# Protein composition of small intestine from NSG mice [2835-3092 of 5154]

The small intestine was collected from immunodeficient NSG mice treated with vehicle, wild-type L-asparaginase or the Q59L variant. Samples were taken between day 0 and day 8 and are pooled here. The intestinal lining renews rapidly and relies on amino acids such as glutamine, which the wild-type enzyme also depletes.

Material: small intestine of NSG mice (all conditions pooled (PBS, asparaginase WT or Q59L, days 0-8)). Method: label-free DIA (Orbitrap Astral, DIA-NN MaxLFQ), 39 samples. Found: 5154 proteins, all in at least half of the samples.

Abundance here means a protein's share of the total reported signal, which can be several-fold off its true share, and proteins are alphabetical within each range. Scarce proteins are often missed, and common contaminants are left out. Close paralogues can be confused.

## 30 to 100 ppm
Gene name	Description
A1cf	APOBEC1 complementation factor
Abcb11	Bile salt export pump
Acyp1	Acylphosphatase-1
Agk	Acylglycerol kinase, mitochondrial
Akap13	A-kinase anchor protein 13
Amdhd2	N-acetylglucosamine-6-phosphate deacetylase
Ankmy2	Ankyrin repeat and MYND domain-containing protein 2
Ankrd13a	Ankyrin repeat domain-containing protein 13A
Ap3m1	AP-3 complex subunit mu-1
Apip	Methylthioribulose-1-phosphate dehydratase
Arfgef1	Brefeldin A-inhibited guanine nucleotide-exchange protein 1
Arhgap27	Rho GTPase-activating protein 27
Arhgap35	Rho GTPase-activating protein 35
Arhgef12	Rho guanine nucleotide exchange factor 12
Arhgef15	Rho guanine nucleotide exchange factor 15
Arl3	ADP-ribosylation factor-like protein 3
Armt1	Damage-control phosphatase ARMT1
Ascc1	Activating signal cointegrator 1 complex subunit 1
Aspn	Asporin
Atl3	Atlastin-3
Atp6v0d1	V-type proton ATPase subunit d 1
Atpaf1	ATP synthase mitochondrial F1 complex assembly factor 1
Bacc1	BPTF-associated chromatin complex component 1
Bcas2	Pre-mRNA-splicing factor SPF27
Bckdhb	2-oxoisovalerate dehydrogenase subunit beta, mitochondrial
Brd7	Bromodomain-containing protein 7
Carmil1	F-actin-uncapping protein LRRC16A
Ccdc51	Mitochondrial potassium channel
Cdk2	Cyclin-dependent kinase 2
Cdk9	Cyclin-dependent kinase 9
Cdv3	Protein CDV3
Chd1	Chromodomain-helicase-DNA-binding protein 1
Chmp2b	Charged multivesicular body protein 2b
Chmp7	Charged multivesicular body protein 7
Clasp2	CLIP-associating protein 2
Clca4a	Calcium-activated chloride channel regulator 4A
Cmtr1	Cap-specific mRNA (nucleoside-2'-O-)-methyltransferase 1
Cnpy3	Protein canopy homolog 3
Cog6	Conserved oligomeric Golgi complex subunit 6
Col5a1	Collagen alpha-1(V) chain
Col6a4	Collagen alpha-4(VI) chain
Commd4	COMM domain-containing protein 4
Cpd	Carboxypeptidase D
Cpq	Carboxypeptidase Q
Cspg4	Chondroitin sulfate proteoglycan 4
Ctnna2	Catenin alpha-2
Cul4b	Cullin-4B
Cux1	Homeobox protein cut-like 1
Cyb5b	Cytochrome b5 type B
Cyp20a1	Cytochrome P450 20A1
Cyp2c65	unspecific monooxygenase
Cyth1	Cytohesin-1
Dag1	Dystroglycan 1
Dcaf5	DDB1- and CUL4-associated factor 5
Ddx18	ATP-dependent RNA helicase DDX18
Dhx29	ATP-dependent RNA helicase DHX29
Dhx38	Pre-mRNA-splicing factor ATP-dependent RNA helicase PRP16
Dock1	Dedicator of cytokinesis protein 1
Dohh	Deoxyhypusine hydroxylase
Dus3l	tRNA-dihydrouridine(47) synthase [NAD(P)(+)]-like
Dysf	Dysferlin
Edf1	Endothelial differentiation-related factor 1
Ehbp1l1	EH domain-binding protein 1-like protein 1
Eif2d	Eukaryotic translation initiation factor 2D
Erbb3	Receptor tyrosine-protein kinase erbB-3
Ergic3	Endoplasmic reticulum-Golgi intermediate compartment protein 3
Exoc4	Exocyst complex component 4
Exoc8	Exocyst complex component 8
Fads2	Acyl-CoA 6-desaturase
Fcho2	F-BAR domain only protein 2
Fyco1	FYVE and coiled-coil domain-containing protein 1
Galt	Galactose-1-phosphate uridylyltransferase
Gatad2b	Transcriptional repressor p66-beta
Gclm	Glutamate--cysteine ligase regulatory subunit
Gimd1	GTPase IMAP family member GIMD1
Gipc1	PDZ domain-containing protein GIPC1
Gns	N-acetylglucosamine-6-sulfatase
Gpr89	Golgi pH regulator
Gys1	Glycogen [starch] synthase, muscle
H2-T3	H-2 class I histocompatibility antigen, TLA(B) alpha chain
H2ac20/Hist2h2aa1	Histone H2A type 2-C
Heatr1	HEAT repeat-containing protein 1
Hmga2	High mobility group protein HMGI-C
Hspa12a	Heat shock 70 kDa protein 12A
Hspa13	Heat shock 70 kDa protein 13
Hyi	Putative hydroxypyruvate isomerase
Ifit2	Interferon-induced protein with tetratricopeptide repeats 2
Inpp1	Inositol polyphosphate 1-phosphatase
Inpp5a	Inositol polyphosphate-5-phosphatase A
Ints3	Integrator complex subunit 3
Irf3	Interferon regulatory factor 3
Itga7	Integrin alpha-7
Itpr3	Inositol 1,4,5-trisphosphate-gated calcium channel ITPR3
Itprid2	Protein ITPRID2
Kpna4	Importin subunit alpha-3
Lamtor3	Ragulator complex protein LAMTOR3
Ldlr	Low-density lipoprotein receptor
Llgl2	LLGL scribble cell polarity complex component 2
Lman2l	VIP36-like protein
Lnpk	Endoplasmic reticulum junction formation protein lunapark
Lrch1	Leucine-rich repeat and calponin homology domain-containing protein 1
Lrpap1	Alpha-2-macroglobulin receptor-associated protein
Lss	Lanosterol synthase
Magi3	Membrane-associated guanylate kinase, WW and PDZ domain-containing protein 3
Man2c1	Alpha-mannosidase 2C1
Map3k20	Mitogen-activated protein kinase kinase kinase 20
Mapk8	Mitogen-activated protein kinase 8
Mdn1	Midasin
Mecr	Enoyl-[acyl-carrier-protein] reductase, mitochondrial
Mgam2-ps	Sucrase-isomaltase, intestinal
Mmaa	Methylmalonic aciduria type A homolog, mitochondrial
Mndal	Myeloid cell nuclear differentiation antigen-like protein
Morf4l2	Mortality factor 4-like protein 2
Mpdu1	Mannose-P-dolichol utilization defect 1 protein
Mphosph10	U3 small nucleolar ribonucleoprotein protein MPP10
Mrto4	mRNA turnover protein 4 homolog
Msrb3	Methionine-R-sulfoxide reductase B3, mitochondrial
Mtif2	Translation initiation factor IF-2, mitochondrial
Mtres1	Mitochondrial transcription rescue factor 1
Ndufa11	NADH dehydrogenase [ubiquinone] 1 alpha subcomplex subunit 11
Nectin3	Nectin-3
Nfkb1	Nuclear factor NF-kappa-B p105 subunit
Nlrx1	NLR family member X1
Nploc4	Nuclear protein localization protein 4 homolog
Nudt2	Bis(5'-nucleosyl)-tetraphosphatase [asymmetrical]
Nup107	Nuclear pore complex protein Nup107
Nup133	Nuclear pore complex protein Nup133
Nup35	Nucleoporin NUP35
Nup50	Nuclear pore complex protein Nup50
Oasl1	2'-5'-oligoadenylate synthase-like protein 1
Oxr1	Oxidation resistance protein 1
Pak1ip1	p21-activated protein kinase-interacting protein 1
Patj	InaD-like protein
Pcm1	Pericentriolar material 1 protein
Pcnt	Pericentrin
Pcyox1	Prenylcysteine oxidase 1
Pde6d	Retinal rod rhodopsin-sensitive cGMP 3',5'-cyclic phosphodiesterase subunit delta
Pdk3	[Pyruvate dehydrogenase (acetyl-transferring)] kinase isozyme 3, mitochondrial
Pdlim2	PDZ and LIM domain protein 2
Pdp1	[Pyruvate dehydrogenase [acetyl-transferring]]-phosphatase 1, mitochondrial
Pdp2	[Pyruvate dehydrogenase [acetyl-transferring]]-phosphatase 2, mitochondrial
Pdpr	Pyruvate dehydrogenase phosphatase regulatory subunit, mitochondrial
Pds5b	Sister chromatid cohesion protein PDS5 homolog B
Pecr	Peroxisomal trans-2-enoyl-CoA reductase
Pef1	Peflin
Phf3	PHD finger protein 3
Pi4ka	Phosphatidylinositol 4-kinase alpha
Pigu	GPI-anchor transamidase component PIGU
Pld1	Phospholipase D1
Plekha2	Pleckstrin homology domain-containing family A member 2
Plrg1	Pleiotropic regulator 1
Pold1	DNA polymerase delta catalytic subunit
Polr2j	DNA-directed RNA polymerase II subunit RPB11
Pomp	Proteasome maturation protein
Ppfibp1	Liprin-beta-1
Ppp1r10	Serine/threonine-protein phosphatase 1 regulatory subunit 10
Ppp1r11	E3 ubiquitin-protein ligase PPP1R11
Ppp1r21	Protein phosphatase 1 regulatory subunit 21
Ppp1r8	Nuclear inhibitor of protein phosphatase 1
Ppp2r5a	Serine/threonine-protein phosphatase 2A 56 kDa regulatory subunit alpha isoform
Ppp4r2	Serine/threonine-protein phosphatase 4 regulatory subunit 2
Ppwd1	Peptidylprolyl isomerase domain and WD repeat-containing protein 1
Prcc	Papillary Renal Cell carcinoma (Translocation-associated)
Prg2	Bone marrow proteoglycan
Prkab1	5'-AMP-activated protein kinase subunit beta-1
Prodh	Proline dehydrogenase 1, mitochondrial
Psmd10	26S proteasome non-ATPase regulatory subunit 10
Psmg1	Proteasome assembly chaperone 1
Psmg2	Proteasome assembly chaperone 2
Ptpn1	Tyrosine-protein phosphatase non-receptor type 1
Pus7	Pseudouridylate synthase 7 homolog
Pygl	Glycogen phosphorylase, liver form
Q3TQI7	Splicing factor C9orf78 homolog
Q8K039	Uncharacterized protein KIAA1143 homolog
Rab22a	Ras-related protein Rab-22A
Rabggta	Geranylgeranyl transferase type-2 subunit alpha
Rabl6	Rab-like protein 6
Rbm6	RNA binding motif protein 6
Rbp1	Retinol-binding protein 1
Rbp7	Retinoid-binding protein 7
Rcsd1	CapZ-interacting protein
Reep3	Receptor expression-enhancing protein 3
Relch	RAB11-binding protein RELCH
Rnf114	E3 ubiquitin-protein ligase RNF114
Rnf20	E3 ubiquitin-protein ligase BRE1A
Rpl19	Large ribosomal subunit protein eL19
Rpusd2	Pseudouridylate synthase RPUSD2
Rrm1	Ribonucleoside-diphosphate reductase large subunit
Rufy1	RUN and FYVE domain-containing protein 1
Scfd1	Sec1 family domain-containing protein 1
Sec23ip	SEC23-interacting protein
Septin2	Septin-2
Serpinf2	Alpha-2-antiplasmin
Sf3b6	Splicing factor 3B subunit 6
Sgce	Epsilon-sarcoglycan
Sh2d4a	SH2 domain-containing protein 4A
Skic8	Superkiller complex protein 8
Slc15a1	Solute carrier family 15 member 1
Slc2a2	Solute carrier family 2, facilitated glucose transporter member 2
Slc30a5	Proton-coupled zinc antiporter SLC30A5
Slc9a1	Sodium/hydrogen exchanger 1
Slfn5	Schlafen family member 5
Slfn9	Schlafen family member 9
Smap1	Stromal membrane-associated protein 1
Smc4	Structural maintenance of chromosomes protein 4
Sntb1	Beta-1-syntrophin
Sparc	SPARC
Specc1l	Cytospin-A
Stag2	Cohesin subunit SA-2
Stat2	Signal transducer and activator of transcription 2
Stk25	Serine/threonine-protein kinase 25
Strbp	Spermatid perinuclear RNA-binding protein
Strn4	Striatin-4
Syk	Tyrosine-protein kinase SYK
Syne2	Nesprin-2
Tbc1d15	TBC1 domain family member 15
Tbc1d8b	TBC1 domain family member 8B
Tbcb	Tubulin-folding cofactor B
Thyn1	Thymocyte nuclear protein 1
Timm21	Mitochondrial import inner membrane translocase subunit Tim21
Tjp3	Tight junction protein ZO-3
Tmem45b	Transmembrane protein 45B
Trabd	TraB domain-containing protein
Trappc12	Trafficking protein particle complex subunit 12
Trappc4	Trafficking protein particle complex subunit 4
Trappc8	Trafficking protein particle complex 8
Trim38	E3 ubiquitin-protein ligase TRIM38
Trim56	E3 ubiquitin-protein ligase TRIM56
Trip13	Pachytene checkpoint protein 2 homolog
Trip6	Thyroid receptor-interacting protein 6
Tubb3	Tubulin beta-3 chain
Tubb4a	Tubulin beta-4A chain
Twf2	Twinfilin-2
Txlna	Alpha-taxilin
Txlng	Gamma-taxilin
Uba3	NEDD8-activating enzyme E1 catalytic subunit
Ube2e2	Ubiquitin-conjugating enzyme E2 E2
Ubr5	E3 ubiquitin-protein ligase UBR5
Ubxn1	UBX domain-containing protein 1
Ufsp2	Ufm1-specific protease 2
Uhrf1	E3 ubiquitin-protein ligase UHRF1
Usp15	Ubiquitin carboxyl-terminal hydrolase 15
Usp39	Ubiquitin carboxyl-terminal hydrolase 39
Usp8	Ubiquitin carboxyl-terminal hydrolase 8
Vcan	Versican core protein
Vps33b	Vacuolar protein sorting-associated protein 33B
Vps50	Syndetin
Vwa1	von Willebrand factor A domain-containing protein 1
Wdr11	WD repeat-containing protein 11
Wipf2	WAS/WASL-interacting protein family member 2
Xpnpep2	Xaa-Pro aminopeptidase 2
Ylpm1	YLP motif-containing protein 1
Ythdf1	YTH domain-containing family protein 1
Zc3h11a	Zinc finger CCCH domain-containing protein 11A
Zcchc8	Zinc finger CCHC domain-containing protein 8
Zdhhc13	Palmitoyltransferase ZDHHC13
Zmpste24	CAAX prenyl protease 1 homolog
Zpr1	Zinc finger protein ZPR1